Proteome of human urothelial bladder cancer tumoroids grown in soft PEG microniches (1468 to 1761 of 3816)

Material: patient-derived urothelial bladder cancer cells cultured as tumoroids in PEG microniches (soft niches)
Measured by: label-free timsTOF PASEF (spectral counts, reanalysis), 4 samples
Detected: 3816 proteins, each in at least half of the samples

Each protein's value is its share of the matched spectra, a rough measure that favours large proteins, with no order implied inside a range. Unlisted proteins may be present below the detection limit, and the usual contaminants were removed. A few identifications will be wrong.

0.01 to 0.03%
Acetoacetyl-CoA synthetase (AACS); Protein AATF (AATF); Acyl-coenzyme A thioesterase 13 (ACOT13); Cytosolic acyl coenzyme A thioester hydrolase (ACOT7); Long-chain-fatty-acid--CoA ligase 1 (ACSL1); Long-chain-fatty-acid--CoA ligase 4 (ACSL4); Disintegrin and metalloproteinase domain-containing protein 10 (ADAM10); ADP-ribosylhydrolase ARH3 (ADPRS); Agrin (AGRN); Aldehyde dehydrogenase family 16 member A1 (ALDH16A1); Aldehyde dehydrogenase X, mitochondrial (ALDH1B1); THO complex subunit 4 (ALYREF); tRNA endonuclease ANKZF1 (ANKZF1); Acidic leucine-rich nuclear phosphoprotein 32 family member B (ANP32B); Acidic leucine-rich nuclear phosphoprotein 32 family member E (ANP32E); AP-1 complex subunit mu-1 (AP1M1); AP-1 complex subunit sigma-1A (AP1S1).
Apolipoprotein L1 (APOL1); Amyloid-beta precursor protein (APP); Arfaptin-1 (ARFIP1); Actin-related protein 2/3 complex subunit 1B (ARPC1B); Actin-related protein 2/3 complex subunit 5 (ARPC5); Outer mitochondrial transmembrane helix translocase (ATAD1); Sodium/potassium-transporting ATPase subunit beta-1 (ATP1B1); Sodium/potassium-transporting ATPase subunit beta-3 (ATP1B3); ATP synthase F(0) complex subunit k, mitochondrial (ATP5MK); ATP synthase peripheral stalk subunit F6, mitochondrial (ATP5PF); V-type proton ATPase subunit S1 (ATP6AP1); V-type proton ATPase subunit E 1 (ATP6V1E1); Ataxin-10 (ATXN10); Ataxin-2 (ATXN2); BRCA2 and CDKN1A-interacting protein (BCCIP); BH3-interacting domain death agonist (BID); Biliverdin reductase A (BLVRA).
Caveolae-associated protein 1 (CAVIN1); CD109 antigen (CD109); Parafibromin (CDC73); Cyclin-dependent kinase 11B (CDK11B); Ceramide synthase 2 (CERS2); Charged multivesicular body protein 4b (CHMP4B); Anamorsin (CIAPIN1); CLIP-associating protein 2 (CLASP2); Chloride intracellular channel protein 4 (CLIC4); Mitochondrial disaggregase (CLPB); Procollagen galactosyltransferase 1 (COLGALT1); Coatomer subunit zeta-1 (COPZ1); Coronin-1B (CORO1B); Cytochrome c oxidase subunit 5B, mitochondrial (COX5B); Ceruloplasmin (CP); Crooked neck-like protein 1 (CRNKL1); C-terminal-binding protein 1 (CTBP1).
Dipeptidyl peptidase 1 (CTSC); Cullin-4B (CUL4B); Cytochrome b5 (CYB5A); 1,25-dihydroxyvitamin D(3) 24-hydroxylase, mitochondrial (CYP24A1); CYFIP-related Rac1 interactor B (CYRIB); Small ribosomal subunit protein mS29 (DAP3); DAZ-associated protein 1 (DAZAP1); Protein DDI1 homolog 2 (DDI2); Probable ATP-dependent RNA helicase DDX52 (DDX52); 7-dehydrocholesterol reductase (DHCR7); Short-chain dehydrogenase/reductase 3 (DHRS3); DnaJ homolog subfamily C member 3 (DNAJC3); DnaJ homolog subfamily C member 5 (DNAJC5); Deoxyuridine 5'-triphosphate nucleotidohydrolase, mitochondrial (DUT); Dynein light chain roadblock-type 1 (DYNLRB1); 3-beta-hydroxysteroid-Delta(8),Delta(7)-isomerase (EBP); Enoyl-CoA delta isomerase 1, mitochondrial (ECI1).
EF-hand domain-containing protein D2 (EFHD2); Eukaryotic translation initiation factor 1 (EIF1); Eukaryotic translation initiation factor 4H (EIF4H); Eukaryotic translation initiation factor 6 (EIF6); ER membrane protein complex subunit 2 (EMC2); Endoplasmic reticulum membrane protein complex subunit 7 (EMC7); Exocyst complex component 1 (EXOC1); Exocyst complex component 7 (EXOC7); Oxaloacetate tautomerase FAHD1, mitochondrial (FAHD1); Ferrochelatase, mitochondrial (FECH); Pre-mRNA 3'-end-processing factor FIP1 (FIP1L1); Ferritin light chain (FTL); Tissue alpha-L-fucosidase (FUCA1); RNA-binding protein FXR2 (FXR2); Polypeptide N-acetylgalactosaminyltransferase 1 (GALNT1); Guanylate-binding protein 1 (GBP1); Glutamate--cysteine ligase catalytic subunit (GCLC).
ATPase GET3 (GET3); Lactoylglutathione lyase (GLO1); Mannose-1-phosphate guanylyltransferase regulatory subunit alpha (GMPPA); Mannose-1-phosphate guanylyltransferase catalytic subunit beta (GMPPB); Guanine nucleotide-binding protein G(i) subunit alpha-2 (GNAI2); Guanine nucleotide-binding protein G(s) subunit alpha isoforms short (GNAS); Glycerol-3-phosphate acyltransferase 3 (GPAT3); General transcription factor 3C polypeptide 4 (GTF3C4); Glycogen [starch] synthase, muscle (GYS1); Histone H1.10 (H1-10); GDH/6PGL endoplasmic bifunctional protein (H6PD); Holocytochrome c-type synthase (HCCS); Histone deacetylase 2 (HDAC2); Beta-hexosaminidase subunit beta (HEXB); Huntingtin-interacting protein 1-related protein (HIP1R); HLA class I histocompatibility antigen, A alpha chain (HLA-A); High mobility group protein B3 (HMGB3).
Heterogeneous nuclear ribonucleoprotein L-like (HNRNPLL); Hippocalcin-like protein 1 (HPCAL1); Hypoxanthine-guanine phosphoribosyltransferase (HPRT1); Heat shock 70 kDa protein 13 (HSPA13); Heat shock 70 kDa protein 4L (HSPA4L); 17S U2 SnRNP complex component HTATSF1 (HTATSF1); Huntingtin (HTT); Immunoglobulin-binding protein 1 (IGBP1); Cation-independent mannose-6-phosphate receptor (IGF2R); Inhibitor of nuclear factor kappa-B kinase-interacting protein (IKBIP); Alpha-internexin (INA); Interferon regulatory factor 2-binding protein 2 (IRF2BP2); Isochorismatase domain-containing protein 1 (ISOC1); Kinesin-like protein KIF23 (KIF23); Kinesin-like protein KIF3B (KIF3B); Chromosome-associated kinesin KIF4A (KIF4A); Importin subunit alpha-7 (KPNA6).
LINE-1 retrotransposable element ORF1 protein (L1RE1); Endoribonuclease LACTB2 (LACTB2); Laminin subunit alpha-5 (LAMA5); LEM domain-containing protein 2 (LEMD2); Inner nuclear membrane protein Man1 (LEMD3); Galectin-3 (LGALS3); Protein lin-7 homolog C (LIN7C); Lipoma-preferred partner (LPP); Prolow-density lipoprotein receptor-related protein 1 (LRP1); Protein LSM14 homolog B (LSM14B); Putative RNA-binding protein Luc7-like 2 (LUC7L2); Luc7-like protein 3 (LUC7L3); Cell growth-regulating nucleolar protein (LYAR); Tyrosine-protein kinase Lyn (LYN); Melanoma-associated antigen D2 (MAGED2); Dolichyl-diphosphooligosaccharide--protein glycosyltransferase subunit MAGT1 (MAGT1); Mesencephalic astrocyte-derived neurotrophic factor (MANF).
Dual specificity mitogen-activated protein kinase kinase 2 (MAP2K2); Mitochondrial antiviral-signaling protein (MAVS); Membrane-bound acylglycerophosphatidylinositol O-acyltransferase MBOAT7 (MBOAT7); LRP chaperone MESD (MESD); Alpha-1,3-mannosyl-glycoprotein 2-beta-N-acetylglucosaminyltransferase (MGAT1); Protein MIX23 (MIX23); Large ribosomal subunit protein uL11m (MRPL11); Large ribosomal subunit protein uL13m (MRPL13); Large ribosomal subunit protein uL15m (MRPL15); Large ribosomal subunit protein bL21m (MRPL21); Large ribosomal subunit protein bL27m (MRPL27); Large ribosomal subunit protein mL37 (MRPL37); Large ribosomal subunit protein bL9m (MRPL9); Small ribosomal subunit protein uS2m (MRPS2); Small ribosomal subunit protein mS31 (MRPS31); Small ribosomal subunit protein mS35 (MRPS35); Small ribosomal subunit protein uS9m (MRPS9).
Metastasis-associated protein MTA1 (MTA1); Metaxin-1 (MTX1); NAD kinase 2, mitochondrial (NADK2); NAD(P)H-hydrate epimerase (NAXE); Condensin complex subunit 3 (NCAPG); Nucleoporin NDC1 (NDC1); NADH dehydrogenase [ubiquinone] 1 alpha subcomplex subunit 12 (NDUFA12); NADH dehydrogenase [ubiquinone] 1 alpha subcomplex subunit 13 (NDUFA13); NADH dehydrogenase [ubiquinone] 1 beta subcomplex subunit 8, mitochondrial (NDUFB8); 60S ribosome subunit biogenesis protein NIP7 homolog (NIP7); NF-kappa-B-repressing factor (NKRF); Nucleoside diphosphate kinase 3 (NME3); Nucleolar protein 11 (NOL11); Nardilysin (NRDC); Sterol-4-alpha-carboxylate 3-dehydrogenase, decarboxylating (NSDHL); Cytosolic 5'-nucleotidase 3A (NT5C3A); Nuclear ubiquitous casein and cyclin-dependent kinase substrate 1 (NUCKS1).
Acyl-coenzyme A diphosphatase NUDT19 (NUDT19); Nucleoporin NUP35 (NUP35); Nuclear RNA export factor 1 (NXF1); UDP-N-acetylglucosamine--peptide N-acetylglucosaminyltransferase 110 kDa subunit (OGT); Platelet-activating factor acetylhydrolase IB subunit alpha2 (PAFAH1B2); Protein mono-ADP-ribosyltransferase PARP4 (PARP4); Protein PBDC1 (PBDC1); PEST proteolytic signal-containing nuclear protein (PCNP); 28 kDa heat- and acid-stable phosphoprotein (PDAP1); 2',5'-phosphodiesterase 12 (PDE12); [Pyruvate dehydrogenase [acetyl-transferring]]-phosphatase 1, mitochondrial (PDP1); Xaa-Pro dipeptidase (PEPD); Phosphoribosylformylglycinamidine synthase (PFAS); Prefoldin subunit 4 (PFDN4); Prefoldin subunit 6 (PFDN6); Profilin-2 (PFN2); D-3-phosphoglycerate dehydrogenase (PHGDH).
Phosphatidylinositol 4-kinase type 2-alpha (PI4K2A); GPI-anchor transamidase component PIGS (PIGS); 1-phosphatidylinositol 4,5-bisphosphate phosphodiesterase beta-3 (PLCB3); 1-phosphatidylinositol 4,5-bisphosphate phosphodiesterase gamma-1 (PLCG1); Multifunctional procollagen lysine hydroxylase and glycosyltransferase LH3 (PLOD3); Plastin-1 (PLS1); DNA-directed RNA polymerase I subunit RPA1 (POLR1A); DNA-directed RNA polymerases I and III subunit RPAC1 (POLR1C); DNA-directed RNA polymerase II subunit RPB3 (POLR2C); Amidophosphoribosyltransferase (PPAT); Phosphopantothenate--cysteine ligase (PPCS); 5'-AMP-activated protein kinase subunit gamma-1 (PRKAG1); U4/U6 small nuclear ribonucleoprotein Prp3 (PRPF3); Phosphoribosyl pyrophosphate synthase-associated protein 1 (PRPSAP1); 26S proteasome non-ATPase regulatory subunit 10 (PSMD10); Proteasome assembly chaperone 1 (PSMG1); Tyrosine-protein phosphatase non-receptor type 12 (PTPN12).
Transcriptional regulator protein Pur-beta (PURB); Partner of Y14 and mago (PYM1); Transcriptional regulator QRICH1 (QRICH1); Ras-related protein Rab-10 (RAB10); Ras-related protein Rab-25 (RAB25); Ras-related protein Rab-8A (RAB8A); Histone-binding protein RBBP4 (RBBP4); Reticulophagy regulator 3 (RETREG3); Regulator of microtubule dynamics protein 3 (RMDN3); Rho-associated protein kinase 2 (ROCK2); RNA polymerase II-associated protein 3 (RPAP3); Ribosome production factor 2 homolog (RPF2); Large ribosomal subunit protein uL5 (RPL11); Large ribosomal subunit protein eL14 (RPL14); Large ribosomal subunit protein eL30 (RPL30); Large ribosomal subunit protein eL31 (RPL31); Large ribosomal subunit protein eL34 (RPL34).
Small ribosomal subunit protein uS19 (RPS15); Small ribosomal subunit protein eS25 (RPS25); Small ribosomal subunit protein eS27 (RPS27); U3 small nucleolar RNA-interacting protein 2 (RRP9); Ribosome biogenesis regulatory protein homolog (RRS1); RNA polymerase-associated protein RTF1 homolog (RTF1); Protein S100-A6 (S100A6); Specifically androgen-regulated gene protein (SARG); Myotubularin-related protein 5 (SBF1); Syndecan-4 (SDC4); Protein SEC13 homolog (SEC13); Splicing factor 3B subunit 5 (SF3B5); Sideroflexin-3 (SFXN3); Small glutamine-rich tetratricopeptide repeat-containing protein alpha (SGTA); Superkiller complex protein 8 (SKIC8); Tricarboxylate transport protein, mitochondrial (SLC25A1); SRA stem-loop-interacting RNA-binding protein, mitochondrial (SLIRP).
STE20-like serine/threonine-protein kinase (SLK); SWI/SNF-related matrix-associated actin-dependent regulator of chromatin subfamily E member 1 (SMARCE1); Sorting nexin-12 (SNX12); Signal recognition particle 14 kDa protein (SRP14); Signal recognition particle receptor subunit beta (SRPRB); Serine/arginine-rich splicing factor 4 (SRSF4); Serine/arginine-rich splicing factor 6 (SRSF6); Serine/arginine-rich splicing factor 7 (SRSF7); Hsc70-interacting protein (ST13); Signal transducer and activator of transcription 6 (STAT6); E3 ubiquitin-protein ligase CHIP (STUB1); Inactive C-alpha-formylglycine-generating enzyme 2 (SUMF2); Surfeit locus protein 4 (SURF4); TATA-binding protein-associated factor 2N (TAF15); TAR DNA-binding protein 43 (TARDBP); Serine/threonine-protein kinase TBK1 (TBK1); FAST kinase domain-containing protein 4 (TBRG4).
Protein THEM6 (THEM6); Mitochondrial import inner membrane translocase subunit TIM44 (TIMM44); Transmembrane 9 superfamily member 1 (TM9SF1); Transmembrane 9 superfamily member 2 (TM9SF2); Transmembrane 9 superfamily member 3 (TM9SF3); Calcium load-activated calcium channel (TMCO1); Transmembrane protein 33 (TMEM33); Transformer-2 protein homolog beta (TRA2B); Translocating chain-associated membrane protein 1 (TRAM1); tRNA (adenine(58)-N(1))-methyltransferase catalytic subunit TRMT61A (TRMT61A); Tetratricopeptide repeat protein 1 (TTC1); Tubulin gamma-1 chain (TUBG1); Thioredoxin (TXN); Thymidine phosphorylase (TYMP); Polyubiquitin-B (UBB); SUMO-conjugating enzyme UBC9 (UBE2I); Ubiquitin-protein ligase E3C (UBE3C).
Ubiquitin-like domain-containing CTD phosphatase 1 (UBLCP1); Ubiquilin-1 (UBQLN1); Ubiquitin carboxyl-terminal hydrolase isozyme L3 (UCHL3); Cytochrome b-c1 complex subunit Rieske, mitochondrial (UQCRFS1); Cytochrome b-c1 complex subunit 8 (UQCRQ); Nucleolar pre-ribosomal-associated protein 1 (URB1); Ubiquitin carboxyl-terminal hydrolase 15 (USP15); Ubiquitin carboxyl-terminal hydrolase 39 (USP39); U3 small nucleolar RNA-associated protein 6 homolog (UTP6); Vesicle-associated membrane protein 3 (VAMP3); Intermembrane lipid transfer protein VPS13C (VPS13C); Vacuolar protein sorting-associated protein 45 (VPS45); Vacuolar protein sorting-associated protein VTA1 homolog (VTA1); Ribosome biogenesis protein WDR12 (WDR12); WD repeat-containing protein 44 (WDR44); WD repeat-containing protein 82 (WDR82); ATPase WRNIP1 (WRNIP1).
Exportin-T (XPOT); YLP motif-containing protein 1 (YLPM1); 14-3-3 protein gamma (YWHAG); 14-3-3 protein theta (YWHAQ); Zinc finger CCCH domain-containing protein 15 (ZC3H15).